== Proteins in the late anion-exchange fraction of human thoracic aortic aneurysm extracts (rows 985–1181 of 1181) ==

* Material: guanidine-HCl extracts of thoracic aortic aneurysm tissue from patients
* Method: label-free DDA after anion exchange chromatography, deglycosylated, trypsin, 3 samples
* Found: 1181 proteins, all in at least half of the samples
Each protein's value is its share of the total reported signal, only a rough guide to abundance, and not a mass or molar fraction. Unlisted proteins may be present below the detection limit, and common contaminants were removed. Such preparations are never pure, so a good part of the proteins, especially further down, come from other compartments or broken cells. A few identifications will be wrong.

985. Serine/threonine-protein phosphatase 2A 55 kDa regulatory subunit B alpha isoform (PPP2R2A/PPP2R2D): 5.2 ppm
986. CD5 antigen-like (CD5L): 5.2 ppm, annotated in: secreted and cytoplasm
987. HLA class I histocompatibility antigen, C alpha chain (HLA-C): 5.2 ppm, annotated in: cell membrane and endoplasmic reticulum
988. Vesicle-associated membrane protein 3 (VAMP3/VAMP2): 5.2 ppm, annotated in: early endosome membrane and recycling endosome membrane
989. Microtubule-associated protein RP/EB family member 2 (MAPRE2): 5.2 ppm, annotated in: cytoplasm and cytoskeleton
990. CXXC motif containing zinc binding protein (CZIB): 5.1 ppm
991. Heterogeneous nuclear ribonucleoprotein D-like (HNRNPDL): 5.1 ppm, annotated in: nucleus and cytoplasm
992. Nicotinate phosphoribosyltransferase (NAPRT): 5.1 ppm, annotated in: cytoplasm and cytosol
993. Splicing factor 3B subunit 2 (SF3B2): 5.1 ppm, annotated in: nucleus
994. Peripherin (PRPH): 5 ppm, annotated in: cytoplasm and cytoskeleton
995. FYVE and coiled-coil domain-containing protein 1 (FYCO1): 5 ppm, annotated in: cytoplasmic vesicle and autophagosome
996. Proteasome activator complex subunit 2 (PSME2): 4.9 ppm
997. PITH domain-containing protein 1 (PITHD1): 4.9 ppm, annotated in: cytoplasm
998. Matrix-remodeling-associated protein 7 (MXRA7): 4.9 ppm, annotated in: membrane
999. Pyridoxal kinase (PDXK): 4.9 ppm, annotated in: cytoplasm and cytosol
1000. Septin-10 (SEPTIN10): 4.8 ppm, annotated in: cytoplasm and cytoskeleton
1001. Hypoxanthine-guanine phosphoribosyltransferase (HPRT1): 4.8 ppm, annotated in: cytoplasm
1002. NADP-dependent malic enzyme (ME1): 4.8 ppm, annotated in: cytoplasm
1003. Myc box-dependent-interacting protein 1 (BIN1): 4.8 ppm, annotated in: nucleus and cytoplasm
1004. Left-right determination factor 2 (LEFTY2): 4.7 ppm, annotated in: secreted
1005. 14 kDa phosphohistidine phosphatase (PHPT1): 4.7 ppm, annotated in: cytoplasm
1006. Eukaryotic initiation factor 4A-I (EIF4A1): 4.7 ppm, annotated in: cytoplasm and perinuclear region
1007. Heterogeneous nuclear ribonucleoprotein R (HNRNPR): 4.7 ppm, annotated in: nucleus and microsome
1008. Elongin-C (ELOC): 4.7 ppm, annotated in: nucleus
1009. Laminin subunit alpha-4 (LAMA4): 4.6 ppm, annotated in: secreted and extracellular space
1010. GTPase KRas (KRAS/HRAS/NRAS): 4.6 ppm, annotated in: cell membrane and endomembrane system
1011. Coatomer subunit alpha (COPA): 4.5 ppm, annotated in: cytoplasm and Golgi
1012. Alpha-1B-glycoprotein (A1BG): 4.5 ppm, annotated in: secreted
1013. Small ribosomal subunit protein eS7 (RPS7): 4.5 ppm, annotated in: cytoplasm and cytoskeleton
1014. Sorting nexin-6 (SNX6): 4.5 ppm, annotated in: early endosome and early endosome membrane
1015. Twinfilin-2 (TWF2): 4.5 ppm, annotated in: cytoplasm and cytoskeleton
1016. Transmembrane emp24 domain-containing protein 2 (TMED2): 4.4 ppm, annotated in: cytoplasmic vesicle membrane and cytoplasmic vesicle
1017. Transcriptional coactivator YAP1 (YAP1): 4.4 ppm, annotated in: cytoplasm and nucleus
1018. Non-POU domain-containing octamer-binding protein (NONO): 4.3 ppm, annotated in: nucleus and nucleolus
1019. 26S proteasome regulatory subunit 6B (PSMC4): 4.3 ppm, annotated in: cytoplasm and nucleus
1020. UDP-glucose:glycoprotein glucosyltransferase 1 (UGGT1): 4.2 ppm, annotated in: endoplasmic reticulum
1021. Protein IMPACT (IMPACT): 4.1 ppm, annotated in: cytoplasm
1022. Glycine--tRNA ligase (GARS1): 4.1 ppm, annotated in: cytoplasm and cell projection
1023. Epidermal growth factor receptor substrate 15 (EPS15): 4.1 ppm, annotated in: cytoplasm and cell membrane
1024. 26S proteasome regulatory subunit 4 (PSMC1): 4 ppm, annotated in: cytoplasm and nucleus
1025. Glucosamine-6-phosphate deaminase 1 (GNPDA1/GNPDA2): 4 ppm, annotated in: cytoplasm
1026. Ras-related protein Rab-5C (RAB5C): 4 ppm, annotated in: cell membrane and early endosome membrane
1027. Large ribosomal subunit protein uL16 (RPL10/RPL10L): 4 ppm, annotated in: cytoplasm
1028. Protein phosphatase 1F (PPM1F): 3.9 ppm
1029. SUMO-activating enzyme subunit 1 (SAE1): 3.9 ppm, annotated in: nucleus
1030. Eukaryotic translation initiation factor 4 gamma 2 (EIF4G2): 3.9 ppm
1031. Zinc finger CCCH domain-containing protein 15 (ZC3H15): 3.9 ppm, annotated in: cytoplasm and nucleus
1032. Cytochrome b-c1 complex subunit Rieske, mitochondrial (UQCRFS1/UQCRFS1P1): 3.8 ppm, annotated in: mitochondrion
1033. Aspartate aminotransferase, cytoplasmic (GOT1): 3.8 ppm, annotated in: cytoplasm
1034. Reticulocalbin-3 (RCN3): 3.8 ppm, annotated in: endoplasmic reticulum
1035. Splicing factor 3A subunit 3 (SF3A3): 3.8 ppm, annotated in: nucleus
1036. Cdc42-interacting protein 4 (TRIP10): 3.8 ppm, annotated in: cytoplasm and cytoskeleton
1037. Barrier-to-autointegration factor (BANF1): 3.8 ppm, annotated in: nucleus and chromosome
1038. Rho guanine nucleotide exchange factor 17 (ARHGEF17): 3.7 ppm
1039. Endophilin-B1 (SH3GLB1): 3.7 ppm, annotated in: cytoplasm and Golgi
1040. Complement factor I (CFI): 3.6 ppm, annotated in: secreted and extracellular space
1041. Myeloid-associated differentiation marker (MYADM): 3.6 ppm, annotated in: membrane
1042. Eukaryotic translation initiation factor 5B (EIF5B): 3.6 ppm, annotated in: cytoplasm
1043. Pre-B-cell leukemia transcription factor-interacting protein 1 (PBXIP1): 3.6 ppm, annotated in: cytoplasm and cytoskeleton
1044. Tight junction protein 1 (TJP1): 3.5 ppm, annotated in: cell membrane and cell junction
1045. Protein phosphatase 1 regulatory subunit 14A (PPP1R14A): 3.5 ppm, annotated in: cytoplasm
1046. Sorcin (SRI): 3.5 ppm, annotated in: cytoplasm and sarcoplasmic reticulum membrane
1047. Electron transfer flavoprotein subunit alpha, mitochondrial (ETFA): 3.5 ppm, annotated in: mitochondrion
1048. Leucine-rich repeat flightless-interacting protein 1 (LRRFIP1): 3.5 ppm, annotated in: nucleus and cytoplasm
1049. Tumor protein D54 (TPD52L2): 3.4 ppm
1050. Dual specificity protein phosphatase 3 (DUSP3): 3.4 ppm, annotated in: nucleus and cytoplasm
1051. Isocitrate dehydrogenase [NAD] subunit alpha, mitochondrial (IDH3A): 3.4 ppm, annotated in: mitochondrion
1052. Rho-associated protein kinase 2 (ROCK2): 3.4 ppm, annotated in: cytoplasm and cell membrane
1053. Cytosolic 10-formyltetrahydrofolate dehydrogenase (ALDH1L1): 3.3 ppm, annotated in: cytoplasm and cytosol
1054. Intelectin-1 (ITLN1): 3.3 ppm, annotated in: cell membrane and secreted
1055. Heat shock protein beta-7 (HSPB7): 3.3 ppm, annotated in: cytoplasm and nucleus
1056. Desmoplakin (DSP): 3.3 ppm, annotated in: cell junction and desmosome
1057. Eukaryotic translation initiation factor 2 subunit 2 (EIF2S2): 3.3 ppm, annotated in: cytoplasm and cytosol
1058. Lupus La protein (SSB): 3.3 ppm, annotated in: nucleus
1059. Signal transducing adapter molecule 2 (STAM2): 3.2 ppm, annotated in: cytoplasm and early endosome membrane
1060. Proteasome subunit beta type-1 (PSMB1): 3.2 ppm, annotated in: cytoplasm and nucleus
1061. Slit homolog 2 protein (SLIT2): 3.2 ppm, annotated in: secreted
1062. S-phase kinase-associated protein 1 (SKP1): 3.2 ppm
1063. Sushi domain-containing protein 2 (SUSD2): 3.2 ppm, annotated in: cell membrane
1064. Protein prune homolog 2 (PRUNE2): 3.2 ppm, annotated in: cytoplasm
1065. Histone H1.0 (H1-0): 3.2 ppm, annotated in: nucleus and chromosome
1066. Glycerol-3-phosphate dehydrogenase 1-like protein (GPD1L): 3.1 ppm, annotated in: cytoplasm
1067. Chromobox protein homolog 1 (CBX1): 3.1 ppm, annotated in: nucleus
1068. Aldehyde dehydrogenase family 3 member A2 (ALDH3A2): 3.1 ppm, annotated in: microsome membrane and endoplasmic reticulum
1069. UMP-CMP kinase (CMPK1): 3 ppm, annotated in: nucleus and cytoplasm
1070. Chromobox protein homolog 3 (CBX3): 3 ppm, annotated in: nucleus
1071. Transforming growth factor beta-1 proprotein (TGFB1): 3 ppm, annotated in: secreted and extracellular space
1072. Nicotinamide phosphoribosyltransferase (NAMPT): 3 ppm, annotated in: nucleus and cytoplasm
1073. Eukaryotic translation initiation factor 3 subunit C (EIF3C/EIF3CL): 2.9 ppm, annotated in: cytoplasm
1074. RILP-like protein 1 (RILPL1): 2.9 ppm, annotated in: cytoplasm and cytosol
1075. 26S proteasome regulatory subunit 7 (PSMC2): 2.9 ppm, annotated in: cytoplasm
1076. Chaperone Ric-8A (RIC8A): 2.9 ppm, annotated in: cytoplasm and cell cortex
1077. Mannosyl-oligosaccharide 1,2-alpha-mannosidase IA (MAN1A1): 2.9 ppm, annotated in: Golgi
1078. Nuclear protein localization protein 4 homolog (NPLOC4): 2.9 ppm, annotated in: cytoplasm and cytosol
1079. Tight junction protein 2 (TJP2): 2.8 ppm, annotated in: cell junction and adherens junction
1080. Small ribosomal subunit protein uS15 (RPS13): 2.8 ppm, annotated in: cytoplasm and nucleus
1081. Alpha-1-acid glycoprotein 2 (ORM2): 2.8 ppm, annotated in: secreted
1082. CD59 glycoprotein (CD59): 2.8 ppm, annotated in: cell membrane and secreted
1083. Selenoprotein P (SELENOP): 2.7 ppm, annotated in: secreted
1084. Azurocidin (AZU1): 2.7 ppm, annotated in: cytoplasmic granule membrane
1085. C-type lectin domain family 11 member A (CLEC11A): 2.7 ppm, annotated in: cytoplasm and secreted
1086. DCC-interacting protein 13-alpha (APPL1): 2.7 ppm, annotated in: early endosome membrane and nucleus
1087. Coatomer subunit beta' (COPB2): 2.7 ppm, annotated in: cytoplasm and cytosol
1088. NEDD8-conjugating enzyme Ubc12 (UBE2M): 2.7 ppm
1089. Lysosome-associated membrane glycoprotein 1 (LAMP1): 2.7 ppm, annotated in: lysosome and endosome membrane
1090. Nucleoredoxin (NXN): 2.7 ppm, annotated in: cytoplasm and cytosol
1091. Enolase-phosphatase E1 (ENOPH1): 2.7 ppm, annotated in: cytoplasm and nucleus
1092. GDP-L-fucose synthase (GFUS): 2.6 ppm
1093. Tetranectin (CLEC3B): 2.6 ppm, annotated in: secreted
1094. Astrocytic phosphoprotein PEA-15 (PEA15): 2.6 ppm, annotated in: cytoplasm
1095. 26S proteasome non-ATPase regulatory subunit 5 (PSMD5): 2.5 ppm
1096. ATP synthase peripheral stalk subunit OSCP, mitochondrial (ATP5PO): 2.5 ppm, annotated in: mitochondrion
1097. PALM2-AKAP2 fusion protein (PALM2AKAP2): 2.5 ppm, annotated in: apical cell membrane
1098. 17S U2 SnRNP complex component HTATSF1 (HTATSF1): 2.5 ppm, annotated in: nucleus and chromosome
1099. Fumarate hydratase, mitochondrial (FH): 2.5 ppm, annotated in: mitochondrion and cytoplasm
1100. BAG family molecular chaperone regulator 2 (BAG2): 2.5 ppm
1101. Histone deacetylase 1 (HDAC1): 2.4 ppm, annotated in: nucleus
1102. Complement factor D (CFD): 2.4 ppm, annotated in: secreted
1103. Zinc-alpha-2-glycoprotein (AZGP1): 2.4 ppm, annotated in: secreted
1104. Histone-lysine N-methyltransferase SETD7 (SETD7): 2.4 ppm, annotated in: nucleus and chromosome
1105. Growth factor receptor-bound protein 2 (GRB2): 2.3 ppm, annotated in: nucleus and cytoplasm
1106. Titin (TTN): 2.3 ppm, annotated in: cytoplasm and nucleus
1107. Glutamine amidotransferase-like class 1 domain-containing protein 3, mitochondrial (GATD3): 2.3 ppm, annotated in: mitochondrion
1108. ADP-sugar pyrophosphatase (NUDT5): 2.3 ppm, annotated in: nucleus
1109. Leucine-rich repeat-containing protein 59 (LRRC59): 2.3 ppm, annotated in: microsome membrane and endoplasmic reticulum
1110. Coagulation factor X (F10): 2.3 ppm, annotated in: secreted
1111. Fumarylacetoacetase (FAH): 2.3 ppm
1112. Serrate RNA effector molecule homolog (SRRT): 2.3 ppm, annotated in: nucleus and nucleoplasm
1113. Acyl-coenzyme A thioesterase 9, mitochondrial (ACOT9): 2.2 ppm, annotated in: mitochondrion
1114. Hydroxysteroid dehydrogenase-like protein 2 (HSDL2): 2.2 ppm, annotated in: peroxisome and mitochondrion
1115. Succinate dehydrogenase [ubiquinone] flavoprotein subunit, mitochondrial (SDHA): 2.2 ppm, annotated in: mitochondrion
1116. Ectonucleotide pyrophosphatase/phosphodiesterase family member 1 (ENPP1): 2.1 ppm, annotated in: cell membrane and basolateral cell membrane
1117. Glutaredoxin-3 (GLRX3): 2.1 ppm, annotated in: cytoplasm and cytosol
1118. Mannan-binding lectin serine protease 1 (MASP1): 2.1 ppm, annotated in: secreted
1119. Lysosome-associated membrane glycoprotein 2 (LAMP2): 2 ppm, annotated in: lysosome and endosome membrane
1120. AP-2 complex subunit sigma (AP2S1): 2 ppm, annotated in: cell membrane and membrane
1121. Retinol-binding protein 1 (RBP1): 1.9 ppm, annotated in: cytoplasm and lipid droplet
1122. Carbonic anhydrase 3 (CA3): 1.9 ppm, annotated in: cytoplasm
1123. PAT complex subunit CCDC47 (CCDC47): 1.8 ppm, annotated in: endoplasmic reticulum and rough endoplasmic reticulum membrane
1124. Immunity-related GTPase family Q protein (IRGQ): 1.8 ppm, annotated in: lysosome and cytoplasmic vesicle
1125. Phospholipid hydroperoxide glutathione peroxidase GPX4 (GPX4): 1.7 ppm, annotated in: mitochondrion and cytoplasm
1126. Heme-binding protein 2 (HEBP2): 1.7 ppm, annotated in: cytoplasm and mitochondrion
1127. Target of Myb1 membrane trafficking protein (TOM1): 1.7 ppm, annotated in: cytoplasm and endosome membrane
1128. Adenine phosphoribosyltransferase (APRT): 1.7 ppm, annotated in: cytoplasm
1129. Thymidine phosphorylase (TYMP): 1.6 ppm
1130. Protocadherin-7 (PCDH7): 1.6 ppm, annotated in: cell membrane
1131. Myeloid-derived growth factor (MYDGF): 1.6 ppm, annotated in: secreted and endoplasmic reticulum
1132. Hemicentin-1 (HMCN1): 1.6 ppm, annotated in: secreted and extracellular space
1133. Receptor expression-enhancing protein 5 (REEP5): 1.6 ppm, annotated in: endoplasmic reticulum and sarcoplasmic reticulum membrane
1134. Platelet-derived growth factor receptor beta (PDGFRB): 1.6 ppm, annotated in: cell membrane and cytoplasmic vesicle
1135. Transforming protein RhoA (RHOA): 1.6 ppm, annotated in: cell membrane and cytoplasm
1136. Fatty acid-binding protein, heart (FABP3): 1.6 ppm, annotated in: cytoplasm
1137. Glutamine--fructose-6-phosphate aminotransferase [isomerizing] 1 (GFPT1): 1.5 ppm
1138. RuvB-like 1 (RUVBL1): 1.5 ppm, annotated in: nucleus and nucleoplasm
1139. Perilipin-3 (PLIN3): 1.5 ppm, annotated in: lipid droplet and endosome membrane
1140. Laminin subunit beta-1 (LAMB1): 1.5 ppm, annotated in: secreted and extracellular space
1141. Eukaryotic translation initiation factor 3 subunit K (EIF3K): 1.4 ppm, annotated in: nucleus and cytoplasm
1142. Angiopoietin-related protein 2 (ANGPTL2/ANGPTL1): 1.4 ppm, annotated in: secreted
1143. Vacuolar protein sorting-associated protein 29 (VPS29): 1.4 ppm, annotated in: cytoplasm and membrane
1144. Programmed cell death protein 4 (PDCD4): 1.4 ppm, annotated in: nucleus and cytoplasm
1145. Ornithine aminotransferase, mitochondrial (OAT): 1.4 ppm, annotated in: mitochondrion
1146. 45 kDa calcium-binding protein (SDF4): 1.4 ppm, annotated in: Golgi and cytoplasm
1147. Small ribosomal subunit protein eS21 (RPS21): 1.3 ppm, annotated in: cytoplasm and cytosol
1148. Serine/threonine-protein kinase MRCK beta (CDC42BPB): 1.3 ppm, annotated in: cytoplasm and cell membrane
1149. Heterogeneous nuclear ribonucleoprotein H3 (HNRNPH3): 1.3 ppm, annotated in: nucleus
1150. Latent-transforming growth factor beta-binding protein 3 (LTBP3): 1.3 ppm, annotated in: secreted and extracellular space
1151. Macrophage-capping protein (CAPG): 1.2 ppm, annotated in: nucleus and cytoplasm
1152. PRKC apoptosis WT1 regulator protein (PAWR): 1.2 ppm, annotated in: cytoplasm and nucleus
1153. C-Jun-amino-terminal kinase-interacting protein 4 (SPAG9): 1.1 ppm, annotated in: cytoplasm and perinuclear region
1154. Proteasome activator complex subunit 1 (PSME1): 1.1 ppm
1155. Epiplakin (EPPK1): 1.1 ppm, annotated in: cytoplasm and cytoskeleton
1156. 6-phosphogluconolactonase (PGLS): 1.1 ppm, annotated in: cytoplasm
1157. Inosine-5'-monophosphate dehydrogenase 2 (IMPDH2): 1.1 ppm, annotated in: cytoplasm and nucleus
1158. Heterogeneous nuclear ribonucleoprotein H2 (HNRNPH2): 1.1 ppm, annotated in: nucleus and nucleoplasm
1159. MICOS complex subunit MIC27 (APOOL): 1.1 ppm, annotated in: mitochondrion
1160. Acetyl-CoA acetyltransferase, cytosolic (ACAT2): 0.99 ppm, annotated in: cytoplasm and cytosol
1161. Coagulation factor VIII (F8): 0.97 ppm, annotated in: secreted and extracellular space
1162. 2-oxoglutarate dehydrogenase complex component E1 (OGDH): 0.96 ppm, annotated in: mitochondrion and nucleus
1163. Secreted phosphoprotein 24 (SPP2): 0.9 ppm, annotated in: secreted
1164. NEDD8-activating enzyme E1 catalytic subunit (UBA3): 0.9 ppm
1165. Coagulation factor XII (F12): 0.89 ppm, annotated in: secreted
1166. Kinesin-like protein KIF1C (KIF1C/KIF13B/KIF1A/…): 0.87 ppm, annotated in: cytoplasm and cytoskeleton
1167. E3 UFM1-protein ligase 1 (UFL1): 0.85 ppm, annotated in: endoplasmic reticulum and cytoplasm
1168. Phosducin-like protein 3 (PDCL3): 0.81 ppm, annotated in: cytoplasm and perinuclear region
1169. Inverted formin-2 (INF2): 0.77 ppm, annotated in: cytoplasm and perinuclear region
1170. Gamma-tubulin complex component 5 (TUBGCP5): 0.73 ppm, annotated in: cytoplasm and cytoskeleton
1171. Apoptotic chromatin condensation inducer in the nucleus (ACIN1): 0.66 ppm, annotated in: nucleus and nucleoplasm
1172. Nesprin-1 (SYNE1): 0.66 ppm, annotated in: nucleus and cytoplasm
1173. Properdin (CFP): 0.6 ppm, annotated in: secreted
1174. Myristoylated alanine-rich C-kinase substrate (MARCKS): 0.54 ppm, annotated in: cell membrane and cytoplasm
1175. 26S proteasome non-ATPase regulatory subunit 9 (PSMD9): 0.54 ppm
1176. Protein diaphanous homolog 2 (DIAPH2): 0.47 ppm, annotated in: cytoplasm and cytosol
1177. Ubiquitin-like protein NEDD8 (NEDD8): 0.46 ppm, annotated in: nucleus
1178. Ankyrin repeat domain-containing protein 17 (ANKRD17/ANKHD1): 0.45 ppm, annotated in: cytoplasm and nucleus
1179. 26S proteasome non-ATPase regulatory subunit 8 (PSMD8): 0.35 ppm
1180. Ras GTPase-activating protein-binding protein 2 (G3BP2): 0.32 ppm, annotated in: cytoplasm and stress granule
1181. Nuclear ubiquitous casein and cyclin-dependent kinase substrate 1 (NUCKS1): 0.32 ppm, annotated in: nucleus and chromosome